Title: Sus scrofa A0A8D1MZ28 Inter-alpha-trypsin inhibitor heavy chain 4

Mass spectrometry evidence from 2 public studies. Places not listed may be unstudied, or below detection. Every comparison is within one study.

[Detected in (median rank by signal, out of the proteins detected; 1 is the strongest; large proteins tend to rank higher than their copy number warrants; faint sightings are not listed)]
  small intestine submucosa  rank 59 of 1300 (1 study)
  vocal fold  rank 180 of 1600 (1 study)
  heart  rank 240 of 1400 (1 study)